Canis lupus SPON1 F-spondin

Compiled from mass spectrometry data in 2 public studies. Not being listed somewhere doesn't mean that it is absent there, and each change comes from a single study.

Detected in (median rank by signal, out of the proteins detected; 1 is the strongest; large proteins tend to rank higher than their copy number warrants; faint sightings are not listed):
• cerebrospinal fluid [no. 330 of 1000 (1 study)]
• mammary tumor [no. 910 of 2000 (1 study)]

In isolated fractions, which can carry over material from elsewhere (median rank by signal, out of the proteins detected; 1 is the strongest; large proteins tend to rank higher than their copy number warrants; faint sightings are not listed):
• cerebrospinal fluid, depleted of abundant proteins [no. 300 of 1100 (1 study)]

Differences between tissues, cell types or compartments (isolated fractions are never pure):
• SEC fraction 3 (EV-enriched) vs intact CSF — pooled cerebrospinal fluid from dogs — 2.4x lower (n=3)